# GrpE protein homolog (LOC100284812) in Zea mays

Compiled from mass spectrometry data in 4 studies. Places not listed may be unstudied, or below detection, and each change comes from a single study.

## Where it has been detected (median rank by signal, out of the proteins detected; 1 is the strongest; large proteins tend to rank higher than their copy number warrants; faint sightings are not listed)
leaf  no. 830 of 1500 (3 studies, 540 to 940)
root  no. 1900 of 5200 (1 study)

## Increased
leaves of popcorn inbred line P2 (high nitrogen use efficiency) at V6 stage; low nitrogen (10% N) vs high nitrogen (100% N): 1.9x (n=3)
leaves of popcorn inbred line L80 (low nitrogen use efficiency) at V6 stage; low nitrogen (10% N) vs high nitrogen (100% N): 1.7x (n=3)

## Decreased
leaves of popcorn maize seedlings of the osmotic-tolerant inbred line 1824-2; PEG osmotic stress vs control in tolerant line: 2.7x (n=3)
leaves of popcorn maize seedlings of the osmotic-sensitive inbred line 1877-3; PEG osmotic stress vs control in sensitive line: 5.3x (n=3)